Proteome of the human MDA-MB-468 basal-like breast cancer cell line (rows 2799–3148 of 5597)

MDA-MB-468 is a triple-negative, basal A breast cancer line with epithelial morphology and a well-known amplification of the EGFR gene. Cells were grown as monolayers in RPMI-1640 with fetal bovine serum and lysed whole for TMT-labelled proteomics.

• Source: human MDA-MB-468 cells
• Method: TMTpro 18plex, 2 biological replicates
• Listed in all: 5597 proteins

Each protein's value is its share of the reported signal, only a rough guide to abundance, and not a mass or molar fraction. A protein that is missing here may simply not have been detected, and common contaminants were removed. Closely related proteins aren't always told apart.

rank	gene name	name	abundance (ppm)
2799	MRPL17	Large ribosomal subunit protein bL17m	94
2800	TOMM7	Mitochondrial import receptor subunit TOM7 homolog	94
2801	THNSL1	Threonine synthase-like 1	94
2802	CTU2	Cytoplasmic tRNA 2-thiolation protein 2	94
2803	APP	Amyloid-beta precursor protein	94
2804	APOOL	MICOS complex subunit MIC27	94
2805	SRSF5	Serine/arginine-rich splicing factor 5	94
2806	EVPL	Envoplakin	94
2807	PTRH2	Peptidyl-tRNA hydrolase 2, mitochondrial	94
2808	GPR89B	Golgi pH regulator B	94
2809	MLPH	Melanophilin	94
2810	CAMSAP1	Calmodulin-regulated spectrin-associated protein 1	94
2811	KRAS	GTPase KRas	94
2812	GOLGA5	Golgin subfamily A member 5	94
2813	ACP1	Low molecular weight phosphotyrosine protein phosphatase	94
2814	ASPSCR1	Tether containing UBX domain for GLUT4	94
2815	PRODH	Proline dehydrogenase 1, mitochondrial	94
2816	SELENOH	Selenoprotein H	94
2817	PKN1	Serine/threonine-protein kinase N1	94
2818	RGS10	Regulator of G-protein signaling 10	94
2819	PAF1	RNA polymerase II-associated factor 1 homolog	94
2820	CARS2	Probable cysteine--tRNA ligase, mitochondrial	94
2821	TMEM201	Transmembrane protein 201	94
2822	GCC1	GRIP and coiled-coil domain-containing protein 1	94
2823	ADGRE5	Adhesion G protein-coupled receptor E5	94
2824	PHKA2	Phosphorylase b kinase regulatory subunit alpha, liver isoform	93
2825	KIF20B	Kinesin-like protein KIF20B	93
2826	DCTN3	Dynactin subunit 3	93
2827	MVB12A	Multivesicular body subunit 12A	93
2828	MIEF1	Mitochondrial ribosome and complex I assembly factor AltMIEF1	93
2829	MAOA	Amine oxidase [flavin-containing] A	93
2830	PPP1R14B	Protein phosphatase 1 regulatory subunit 14B	93
2831	RAB27B	Ras-related protein Rab-27B	93
2832	ARL1	ADP-ribosylation factor-like protein 1	93
2833	FDX1	Adrenodoxin, mitochondrial	93
2834	C11orf98	Uncharacterized protein C11orf98	93
2835	MORF4L1	Mortality factor 4-like protein 1	93
2836	PHKA1	Phosphorylase b kinase regulatory subunit alpha, skeletal muscle isoform	93
2837	VPS33A	Vacuolar protein sorting-associated protein 33A	93
2838	UCHL3	Ubiquitin carboxyl-terminal hydrolase isozyme L3	93
2839	LARS2	Leucine--tRNA ligase, mitochondrial	93
2840	PPL	Periplakin	93
2841	TP53RK	EKC/KEOPS complex subunit TP53RK	93
2842	DLGAP4	Disks large-associated protein 4	93
2843	DAP	Death-associated protein 1	93
2844	DDX28	Probable ATP-dependent RNA helicase DDX28	92
2845	CYB5R4	Cytochrome b5 reductase 4	92
2846	NELFE	Negative elongation factor E	92
2847	TBC1D2B	TBC1 domain family member 2B	92
2848	AK3	GTP:AMP phosphotransferase AK3, mitochondrial	92
2849	CBX4	E3 SUMO-protein ligase CBX4	92
2850	TAB1	TGF-beta-activated kinase 1 and MAP3K7-binding protein 1	92
2851	PTGFRN	Prostaglandin F2 receptor negative regulator	92
2852	RRP7A	Ribosomal RNA-processing protein 7 homolog A	92
2853	OSGEP	tRNA N6-adenosine threonylcarbamoyltransferase	92
2854	TTC4	Tetratricopeptide repeat protein 4	92
2855	RBM22	Pre-mRNA-splicing factor RBM22	92
2856	MIOS	GATOR2 complex protein MIOS	92
2857	ALDH5A1	Succinate-semialdehyde dehydrogenase, mitochondrial	92
2858	EFR3A	Protein EFR3 homolog A	92
2859	POLR1F	DNA-directed RNA polymerase I subunit RPA43	92
2860	C19orf53	Leydig cell tumor 10 kDa protein homolog	92
2861	ITPK1	Inositol-tetrakisphosphate 1-kinase	92
2862	AAMP	Angio-associated migratory cell protein	92
2863	ATP5MF	ATP synthase F(0) complex subunit f, mitochondrial	92
2864	NISCH	Nischarin	92
2865	SCAF11	Protein SCAF11	92
2866	ASAP2	Arf-GAP with SH3 domain, ANK repeat and PH domain-containing protein 2	92
2867	APAF1	Apoptotic protease-activating factor 1	92
2868	YTHDC1	YTH domain-containing protein 1	92
2869	SUSD2	Sushi domain-containing protein 2	92
2870	CTSC	Dipeptidyl peptidase 1	92
2871	ASL	Argininosuccinate lyase	92
2872	UBASH3B	Ubiquitin-associated and SH3 domain-containing protein B	92
2873	STAM2	Signal transducing adapter molecule 2	92
2874	CEP192	Centrosomal protein of 192 kDa	91
2875	CASKIN2	Caskin-2	91
2876	REPIN1	DNA-binding protein REPIN1	91
2877	COX5A	Cytochrome c oxidase subunit 5A, mitochondrial	91
2878	PXDN	Peroxidasin homolog	91
2879	SLC12A9	Solute carrier family 12 member 9	91
2880	NFRKB	Nuclear factor related to kappa-B-binding protein	91
2881	PPP3CA	Protein phosphatase 3 catalytic subunit alpha	91
2882	NUP62	Nuclear pore glycoprotein p62	91
2883	H2AC21	Histone H2A type 2-B	91
2884	FNDC3B	Fibronectin type III domain-containing protein 3B	91
2885	CCDC43	Coiled-coil domain-containing protein 43	91
2886	FPGT	Fucose-1-phosphate guanylyltransferase	91
2887	LDAF1	Lipid droplet assembly factor 1	91
2888	IGSF3	Immunoglobulin superfamily member 3	91
2889	RNASEH2A	Ribonuclease H2 subunit A	91
2890	XPNPEP3	Xaa-Pro aminopeptidase 3	91
2891	TMA16	Translation machinery-associated protein 16	91
2892	GPATCH4	G patch domain-containing protein 4	91
2893	WASHC4	WASH complex subunit 4	91
2894	MRTFB	Myocardin-related transcription factor B	91
2895	NOM1	Nucleolar MIF4G domain-containing protein 1	91
2896	BAG1	BAG family molecular chaperone regulator 1	91
2897	HEXIM1	Protein HEXIM1	90
2898	COX7A2	Cytochrome c oxidase subunit 7A2, mitochondrial	90
2899	PPP1CB	Serine/threonine-protein phosphatase PP1-beta catalytic subunit	90
2900	TYMP	Thymidine phosphorylase	90
2901	MTMR1	Phosphatidylinositol-3-phosphate phosphatase MTMR1	90
2902	LZIC	Protein LZIC	90
2903	AGR2	Anterior gradient protein 2 homolog	90
2904	RAPH1	Ras-associated and pleckstrin homology domains-containing protein 1	90
2905	SURF6	Surfeit locus protein 6	90
2906	IGF2BP1	Insulin-like growth factor 2 mRNA-binding protein 1	90
2907	HECTD3	E3 ubiquitin-protein ligase HECTD3	90
2908	TRAPPC8	Trafficking protein particle complex subunit 8	90
2909	SMARCD2	SWI/SNF-related matrix-associated actin-dependent regulator of chromatin subfamily D member 2	90
2910	WIZ	Protein Wiz	90
2911	ISG15	Ubiquitin-like protein ISG15	90
2912	STAP2	Signal-transducing adaptor protein 2	90
2913	MYO5A	Unconventional myosin-Va	90
2914	RAB20	Ras-related protein Rab-20	90
2915	PEX11B	Peroxisomal membrane protein 11B	90
2916	STAMBP	STAM-binding protein	90
2917	MRPS35	Small ribosomal subunit protein mS35	90
2918	POLR1C	DNA-directed RNA polymerases I and III subunit RPAC1	90
2919	ASCC1	Activating signal cointegrator 1 complex subunit 1	90
2920	ERG28	Ergosterol biosynthetic protein 28 homolog	90
2921	SRSF6	Serine/arginine-rich splicing factor 6	90
2922	ATP5PF	ATP synthase peripheral stalk subunit F6, mitochondrial	90
2923	ACTL6A	Actin-like protein 6A	90
2924	AAGAB	Alpha- and gamma-adaptin-binding protein p34	90
2925	CARHSP1	Calcium-regulated heat-stable protein 1	90
2926	PBDC1	Protein PBDC1	90
2927	NMI	N-myc-interactor	90
2928	HEATR5A	HEAT repeat-containing protein 5A	90
2929	PPWD1	Peptidylprolyl isomerase domain and WD repeat-containing protein 1	89
2930	PEX6	Peroxisomal ATPase PEX6	89
2931	ABHD11	sn-1-specific diacylglycerol lipase ABHD11	89
2932	PREPL	Prolyl endopeptidase-like	89
2933	FIBP	Acidic fibroblast growth factor intracellular-binding protein	89
2934	GGCX	Vitamin K-dependent gamma-carboxylase	89
2935	CTSA	Lysosomal protective protein	89
2936	QDPR	Dihydropteridine reductase	89
2937	H2AC25	Histone H2A type 3	89
2938	SLC27A3	Long-chain fatty acid transport protein 3	89
2939	IKBKB	Inhibitor of nuclear factor kappa-B kinase subunit beta	89
2940	TASOR	Protein TASOR	89
2941	CNPY2	Protein canopy homolog 2	89
2942	SOAT1	Sterol O-acyltransferase 1	89
2943	PPP2R5A	Serine/threonine-protein phosphatase 2A 56 kDa regulatory subunit alpha isoform	89
2944	MTX2	Metaxin-2	89
2945	NBEAL2	Neurobeachin-like protein 2	89
2946	LYRM2	LYR motif-containing protein 2	89
2947	MTERF4	Transcription termination factor 4, mitochondrial	88
2948	CBX5	Chromobox protein homolog 5	88
2949	RREB1	Ras-responsive element-binding protein 1	88
2950	INTS11	Integrator complex subunit 11	88
2951	UBA52	Ubiquitin-ribosomal protein eL40 fusion protein	88
2952	SEC61B	Protein transport protein Sec61 subunit beta	88
2953	TAF10	Transcription initiation factor TFIID subunit 10	88
2954	NCK1	SH2/SH3 adapter protein NCK1	88
2955	WASF2	Actin-binding protein WASF2	88
2956	RPRD1B	Regulation of nuclear pre-mRNA domain-containing protein 1B	88
2957	TIMELESS	Protein timeless homolog	88
2958	RBMXL1	RNA binding motif protein, X-linked-like-1	88
2959	EWSR1	RNA-binding protein EWS	88
2960	USP48	Ubiquitin carboxyl-terminal hydrolase 48	88
2961	MRPL47	Large ribosomal subunit protein uL29m	88
2962	ELMO3	Engulfment and cell motility protein 3	88
2963	SSR4	Translocon-associated protein subunit delta	88
2964	MACO1	Macoilin	88
2965	VPS8	Vacuolar protein sorting-associated protein 8 homolog	88
2966	ADAM10	Disintegrin and metalloproteinase domain-containing protein 10	88
2967	DUSP12	Dual specificity protein phosphatase 12	88
2968	TM9SF4	Transmembrane 9 superfamily member 4	88
2969	TRAM1	Translocating chain-associated membrane protein 1	88
2970	TACC3	Transforming acidic coiled-coil-containing protein 3	88
2971	GNS	N-acetylglucosamine-6-sulfatase	88
2972	DOCK11	Dedicator of cytokinesis protein 11	88
2973	MRPS34	Small ribosomal subunit protein mS34	88
2974	CAVIN1	Caveolae-associated protein 1	88
2975	MED16	Mediator of RNA polymerase II transcription subunit 16	88
2976	WDR45B	WD repeat domain phosphoinositide-interacting protein 3	88
2977	NDUFAF7	Protein arginine methyltransferase NDUFAF7, mitochondrial	87
2978	NECAP1	Adaptin ear-binding coat-associated protein 1	87
2979	EIF3K	Eukaryotic translation initiation factor 3 subunit K	87
2980	RAD54B	DNA repair and recombination protein RAD54B	87
2981	MRPS6	Small ribosomal subunit protein bS6m	87
2982	EIF4E	Eukaryotic translation initiation factor 4E	87
2983	HPS3	BLOC-2 complex member HPS3	87
2984	LRRC8E	Volume-regulated anion channel subunit LRRC8E	87
2985	ERI1	3'-5' exoribonuclease 1	87
2986	PDPR	Pyruvate dehydrogenase phosphatase regulatory subunit, mitochondrial	87
2987	TARBP1	tRNA (guanosine(18)-2'-O)-methyltransferase TARBP1	87
2988	TSFM	Elongation factor Ts, mitochondrial	87
2989	TACC2	Transforming acidic coiled-coil-containing protein 2	87
2990	STK39	STE20/SPS1-related proline-alanine-rich protein kinase	87
2991	LIMS1	LIM and senescent cell antigen-like-containing domain protein 1	87
2992	TMEM167B	Protein kish-B	87
2993	DUSP3	Dual specificity protein phosphatase 3	87
2994	GNB1L	Guanine nucleotide-binding protein subunit beta-like protein 1	87
2995	TRAPPC13	Trafficking protein particle complex subunit 13	87
2996	C11orf68	UPF0696 protein C11orf68	87
2997	NEDD4L	E3 ubiquitin-protein ligase NEDD4-like	87
2998	MRPS33	Small ribosomal subunit protein mS33	87
2999	NIBAN1	Protein Niban 1	87
3000	PEF1	Peflin	87
3001	GATC	Glutamyl-tRNA(Gln) amidotransferase subunit C, mitochondrial	87
3002	TOR1B	Torsin-1B	86
3003	QSOX2	Sulfhydryl oxidase 2	86
3004	DHODH	Dihydroorotate dehydrogenase (quinone), mitochondrial	86
3005	EXOC5	Exocyst complex component 5	86
3006	CPNE8	Copine-8	86
3007	HECTD4	Probable E3 ubiquitin-protein ligase HECTD4	86
3008	RINT1	RAD50-interacting protein 1	86
3009	CYB5A	Cytochrome b5	86
3010	MACC1	Metastasis-associated in colon cancer protein 1	86
3011	ENGASE	Cytosolic endo-beta-N-acetylglucosaminidase	86
3012	ENAH	Protein enabled homolog	86
3013	SMARCA2	SWI/SNF-related matrix-associated actin-dependent regulator of chromatin subfamily A member 2	86
3014	RTL8C	Retrotransposon Gag-like protein 8C	86
3015	SNRNP40	U5 small nuclear ribonucleoprotein 40 kDa protein	86
3016	ZC3H13	Zinc finger CCCH domain-containing protein 13	86
3017	RBBP6	E3 ubiquitin-protein ligase RBBP6	86
3018	RRP1	Ribosomal RNA processing protein 1 homolog A	86
3019	TAX1BP1	Tax1-binding protein 1	86
3020	SRBD1	S1 RNA-binding domain-containing protein 1	86
3021	MPST	3-mercaptopyruvate sulfurtransferase	86
3022	ZNG1C	Zinc-regulated GTPase metalloprotein activator 1C	86
3023	NIP7	60S ribosome subunit biogenesis protein NIP7 homolog	86
3024	LSG1	Large subunit GTPase 1 homolog	86
3025	MINDY3	Ubiquitin carboxyl-terminal hydrolase MINDY-3	86
3026	AP3S1	AP-3 complex subunit sigma-1	85
3027	DBI	Acyl-CoA-binding protein	85
3028	GADD45GIP1	Large ribosomal subunit protein mL64	85
3029	GTF2B	Transcription initiation factor IIB	85
3030	TBC1D4	TBC1 domain family member 4	85
3031	MRPL46	Large ribosomal subunit protein mL46	85
3032	ATG16L1	Autophagy-related protein 16-1	85
3033	EDC3	Enhancer of mRNA-decapping protein 3	85
3034	WBP11	WW domain-binding protein 11	85
3035	GAR1	H/ACA ribonucleoprotein complex subunit 1	85
3036	NAA10	N-alpha-acetyltransferase 10	85
3037	TOM1L2	TOM1-like protein 2	85
3038	BAZ2A	Bromodomain adjacent to zinc finger domain protein 2A	85
3039	PRRC1	Protein PRRC1	85
3040	ILKAP	Integrin-linked kinase-associated serine/threonine phosphatase 2C	85
3041	MRPL48	Large ribosomal subunit protein mL48	85
3042	SNX14	Sorting nexin-14	85
3043	MT-ND5	NADH-ubiquinone oxidoreductase chain 5	85
3044	LAMB1	Laminin subunit beta-1	85
3045	YIPF3	Protein YIPF3	85
3046	BOD1L1	Biorientation of chromosomes in cell division protein 1-like 1	85
3047	TUBG1	Tubulin gamma-1 chain	85
3048	LMF2	Lipase maturation factor 2	85
3049	GALK1	Galactokinase	85
3050	JPT1	Jupiter microtubule associated homolog 1	85
3051	GCC2	GRIP and coiled-coil domain-containing protein 2	84
3052	TFAP2C	Transcription factor AP-2 gamma	84
3053	CYP20A1	Cytochrome P450 20A1	84
3054	ERCC5	DNA excision repair protein ERCC-5	84
3055	MAPK8	Mitogen-activated protein kinase 8	84
3056	MAN1B1	Endoplasmic reticulum mannosyl-oligosaccharide 1,2-alpha-mannosidase	84
3057	TRAPPC4	Trafficking protein particle complex subunit 4	84
3058	MBD3	Methyl-CpG-binding domain protein 3	84
3059	EIF4E2	Eukaryotic translation initiation factor 4E type 2	84
3060	RAB4A	Ras-related protein Rab-4A	84
3061	STARD7	StAR-related lipid transfer protein 7, mitochondrial	84
3062	UNC119B	Protein unc-119 homolog B	84
3063	RAP2B	Ras-related protein Rap-2b	84
3064	SFSWAP	Splicing factor, suppressor of white-apricot homolog	84
3065	VPS18	Vacuolar protein sorting-associated protein 18 homolog	84
3066	AP1S1	AP-1 complex subunit sigma-1A	84
3067	PAWR	PRKC apoptosis WT1 regulator protein	84
3068	C17orf75	Protein Njmu-R1	84
3069	PPIE	Peptidyl-prolyl cis-trans isomerase E	84
3070	DDX19A	ATP-dependent RNA helicase DDX19A	84
3071	UBE2H	Ubiquitin-conjugating enzyme E2 H	84
3072	ZCCHC3	Zinc finger CCHC domain-containing protein 3	84
3073	VARS2	Valine--tRNA ligase, mitochondrial	84
3074	DTD1	D-aminoacyl-tRNA deacylase 1	84
3075	BAG5	BAG family molecular chaperone regulator 5	84
3076	ERLEC1	Endoplasmic reticulum lectin 1	84
3077	JMY	Junction-mediating and -regulatory protein	84
3078	RAD51C	DNA repair protein RAD51 homolog 3	84
3079	HAT1	Histone acetyltransferase type B catalytic subunit	84
3080	SAP30BP	SAP30-binding protein	84
3081	NAGLU	Alpha-N-acetylglucosaminidase	84
3082	GTPBP1	GTP-binding protein 1	84
3083	PSMB7	Proteasome subunit beta type-7	84
3084	VMA21	Vacuolar ATPase assembly integral membrane protein VMA21	83
3085	DIP2A	Disco-interacting protein 2 homolog A	83
3086	CASP3	Caspase-3	83
3087	DIABLO	Diablo IAP-binding mitochondrial protein	83
3088	SRA1	Steroid receptor RNA activator 1	83
3089	ELF1	ETS-related transcription factor Elf-1	83
3090	ATP8B1	Phospholipid-transporting ATPase IC	83
3091	MEX3D	RNA-binding protein MEX3D	83
3092	LRRC8A	Volume-regulated anion channel subunit LRRC8A	83
3093	POU2F1	POU domain, class 2, transcription factor 1	83
3094	COMMD9	COMM domain-containing protein 9	83
3095	PROM2	Prominin-2	83
3096	FAM20B	Glycosaminoglycan xylosylkinase	83
3097	DIS3L2	DIS3-like exonuclease 2	83
3098	WDR81	WD repeat-containing protein 81	83
3099	CHMP7	Charged multivesicular body protein 7	83
3100	UEVLD	Ubiquitin-conjugating enzyme E2 variant 3	83
3101	PPM1A	Protein phosphatase 1A	83
3102	TMEM165	Putative divalent cation/proton antiporter TMEM165	83
3103	DNAJA4	DnaJ homolog subfamily A member 4	83
3104	SMARCA1	SWI/SNF-related matrix-associated actin-dependent regulator of chromatin subfamily A member 1	83
3105	TMLHE	Trimethyllysine dioxygenase, mitochondrial	82
3106	ETHE1	Persulfide dioxygenase ETHE1, mitochondrial	82
3107	YTHDF1	YTH domain-containing family protein 1	82
3108	SLC12A4	Solute carrier family 12 member 4	82
3109	SNX4	Sorting nexin-4	82
3110	CAPN7	Calpain-7	82
3111	WDR82	WD repeat-containing protein 82	82
3112	PABPN1	Polyadenylate-binding protein 2	82
3113	DPH2	2-(3-amino-3-carboxypropyl)histidine synthase subunit 2	82
3114	TRIM56	E3 ubiquitin-protein ligase TRIM56	82
3115	SCCPDH	Saccharopine dehydrogenase-like oxidoreductase	82
3116	LRCH4	Leucine-rich repeat and calponin homology domain-containing protein 4	82
3117	RNF14	E3 ubiquitin-protein ligase RNF14	82
3118	PLEKHF2	Pleckstrin homology domain-containing family F member 2	82
3119	MICOS13	MICOS complex subunit MIC13	82
3120	PNPO	Pyridoxine-5'-phosphate oxidase	82
3121	MICAL2	[F-actin]-monooxygenase MICAL2	82
3122	MED20	Mediator of RNA polymerase II transcription subunit 20	82
3123	DECR2	Peroxisomal 2,4-dienoyl-CoA reductase [(3E)-enoyl-CoA-producing]	82
3124	KANK2	KN motif and ankyrin repeat domain-containing protein 2	82
3125	RNASET2	Ribonuclease T2	82
3126	CASP6	Caspase-6	82
3127	ZC3H7A	Zinc finger CCCH domain-containing protein 7A	82
3128	TMEM30A	Cell cycle control protein 50A	82
3129	DYNLL2	Dynein light chain 2, cytoplasmic	82
3130	PXN	Paxillin	82
3131	PFKFB2	6-phosphofructo-2-kinase/fructose-2,6-bisphosphatase 2	82
3132	NFIA	Nuclear factor 1 A-type	82
3133	GTSE1	G2 and S phase-expressed protein 1	82
3134	AVEN	Cell death regulator Aven	82
3135	SPATS2L	SPATS2-like protein	82
3136	THAP12	52 kDa repressor of the inhibitor of the protein kinase	82
3137	NDUFB11	NADH dehydrogenase [ubiquinone] 1 beta subcomplex subunit 11, mitochondrial	82
3138	ICAM1	Intercellular adhesion molecule 1	82
3139	CDK16	Cyclin-dependent kinase 16	82
3140	CDK5RAP2	CDK5 regulatory subunit-associated protein 2	81
3141	SLC35A4	SLC35A4 upstream open reading frame protein	81
3142	MAPKAPK2	MAP kinase-activated protein kinase 2	81
3143	MYEF2	Myelin expression factor 2	81
3144	TNFAIP2	Tumor necrosis factor alpha-induced protein 2	81
3145	TANC2	Protein TANC2	81
3146	RTKN	Rhotekin	81
3147	MRPS9	Small ribosomal subunit protein uS9m	81
3148	TRIR	Telomerase RNA component interacting RNase	81